## Foxj3 (Forkhead box protein J3) in Mus musculus [Q8BUR3]

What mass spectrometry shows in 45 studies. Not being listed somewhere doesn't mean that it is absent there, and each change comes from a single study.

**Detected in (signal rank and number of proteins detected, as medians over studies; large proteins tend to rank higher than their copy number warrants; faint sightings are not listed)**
• primary neurons; no. 2600 of 9200 (1 study)
• spinal cord stem cell cultures; no. 3500 of 7700 (1 study)
• dentate gyrus granule cell layer; no. 2400 of 3700 (1 study)
• spermatocytes; no. 3500 of 7000 (1 study)
• spermatogonia; no. 3600 of 7300 (1 study)
• microglia; no. 3900 of 8000 (2 studies, 3600 to 4300)
• pancreatic cancer cells; no. 3900 of 7100 (1 study)
• embryonic stem cells; no. 3800 of 6500 (2 studies)
• CD4+ T cells; no. 4200 of 7500 (2 studies, 3600 to 4800)
• cortex; no. 4000 of 6700 (1 study)
• Th2 cells; no. 4200 of 7100 (1 study)
• mast cells; no. 4100 of 6600 (1 study)
• hippocampus; no. 4400 of 7000 (2 studies, 4400 to 4500)
• cerebral cortex; no. 4600 of 7100 (2 studies, 4300 to 4900)
• kidney; no. 4500 of 6800 (1 study)
• retina; no. 4900 of 7700 (1 study)
• CD8+ T cells; no. 4800 of 7300 (2 studies, 4700 to 4800)
• hepatoma cells; no. 5400 of 8600 (1 study)
• IMG microglial cells; no. 5100 of 7700 (2 studies, 4900 to 5400)
• embryonic fibroblasts; no. 5200 of 7700 (3 studies, 3900 to 5600)
• cortical neurons; no. 5300 of 7700 (2 studies, 4600 to 6000)
• blood progenitor cells; no. 5700 of 8300 (1 study)
• glomeruli; no. 6600 of 9700 (1 study)
• brain; no. 7000 of 10000 (2 studies, 6600 to 7400)

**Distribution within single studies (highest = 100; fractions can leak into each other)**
• fractions of neural stem cells: nucleus 100, whole 50, cytosol 30

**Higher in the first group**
• CD19+ B cells sorted from lymph nodes of adult C57BL/6 mice | LPS and IL-4 (24 h) vs naive | 1.6-fold (n=3)
• B cells purified from lymph nodes of adult C57BL/6 mice | anti-CD40 (40 h) vs naive | 2.5-fold (n=3)
• B cells purified from lymph nodes of adult C57BL/6 mice | anti-CD40 + IL-4 (40 h) vs naive | 3.7-fold (n=3)
• B cells purified from lymph nodes of adult C57BL/6 mice | anti-IgM (40 h) vs naive | 2.9-fold (n=3)
• B cells purified from lymph nodes of adult C57BL/6 mice | anti-IgM + anti-CD40 (40 h) vs naive | 2.9-fold (n=3); this study has 2 more such comparisons
• chromatin purified by SPACE from 46C mouse embryonic stem cells | 2i + LIF medium vs serum + LIF medium | 2-fold (n=2)
• mouse MBEC4 brain microvascular endothelial cells | low arginine vs normal arginine medium, both with GCN2iB | 1.6-fold (n=3)
• RAW264.7-Dox-Cas9 mouse macrophage cells with Cas9 induced by doxycycline | Psmb7 knockout vs ROSA control knockout, untreated | 1.5-fold (n=3)
• RAW264.7-Dox-Cas9 mouse macrophage cells with Cas9 induced by doxycycline | Psmb7 knockout vs ROSA control knockout, both stimulated with LPS | 1.8-fold (n=3)
• sciatic nerve of 4-week-old female mice | spared nerve injury vs sham surgery, 14 days after | quantified only in female 4w SNI d14 (n=5)

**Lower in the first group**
• brain of C57BL/6J mice | 4 weeks vs 1 week of age | 1.7-fold (n=9)
• mouse embryonic stem cells (E14TG2a) differentiated towards epiblast-like cells | 72 h of epiblast-like cell induction vs untreated | 1.5-fold (n=4)
• primary hepatocytes isolated from mouse liver, cultured | Lrrc58 siRNA B vs scramble siRNA | 1.4-fold (n=5)
• cultured primary mouse mast cells | IL-4 and IL-33 vs untreated | 1.6-fold (n=4)
• cultured primary mouse mast cells | IgE, IL-4 and IL-33 vs untreated | 2-fold (n=4)
• primary hepatocytes isolated from liver of adult male C57BL/6NTac mice and 2D-cultured vs liver of adult male C57BL/6NTac mice | 24 h 2D culture of primary hepatocytes vs whole liver | 2.2-fold (n=8)
• sorted male germ cells from mouse testis | zygotene vs leptotene spermatocytes | 1.9-fold (n=3)
• sorted male germ cells from mouse testis | early pachytene vs zygotene spermatocytes | 1.7-fold (n=3)

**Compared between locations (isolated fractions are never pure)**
• mouse neural stem cells | nucleus vs whole cell input | 1.9-fold higher (n=4)
• mouse neural stem cells | nucleus vs cytosol | 3.2-fold higher (n=4)

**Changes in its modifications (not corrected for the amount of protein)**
• S221 phosphorylation (Q8BUR3): mouse Ba/F3 pro-B cells expressing JAK2 | ruxolitinib and EPO vs EPO alone, wild-type JAK2 | 2.4-fold higher (n=4)
• S223 phosphorylation (Q8BUR3): mouse 3T3-L1 adipocytes differentiated in culture | chronic insulin vs untreated, both insulin-stimulated | 1.9-fold higher (n=4)
• S223 phosphorylation (Q8BUR3): mouse 3T3-L1 adipocytes differentiated in culture | TNF vs untreated, both insulin-stimulated | 1.5-fold higher (n=4)
• S223 phosphorylation (Q8BUR3): quiescent primary lung fibroblasts from mice, grown to confluence in culture | 32 °C vs 37 °C, both in 350 mOsm/l medium | 1.4-fold higher (n=2)